# fmo-3 (Flavin-containing monooxygenase), Caenorhabditis elegans

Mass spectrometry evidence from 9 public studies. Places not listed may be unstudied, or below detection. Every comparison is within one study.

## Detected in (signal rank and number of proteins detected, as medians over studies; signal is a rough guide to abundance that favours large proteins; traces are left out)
* young adult	no. 2700 of 5200 (2 studies, 2300 to 3000)
* whole body	no. 3000 of 5100 (2 studies, 2700 to 3300)
* whole animal	no. 3000 of 4700 (2 studies)

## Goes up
* single whole adult Caenorhabditis elegans worms | adult day 10 vs adult day 1 | 2.5× (n=10)
* single whole adult Caenorhabditis elegans worms | adult day 5 vs adult day 1 | 3× (n=11)

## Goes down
* whole L1 larvae of Caenorhabditis elegans lin-52(n771) mutants | UV-B (60 mJ/cm2, 6 h) vs mock treatment | 1.5× (n=5)
* whole daf-2(e1370) mutant Caenorhabditis elegans larvae | L3 larvae (exiting dauer) vs dauer larvae | quantified only in dauer (n=3)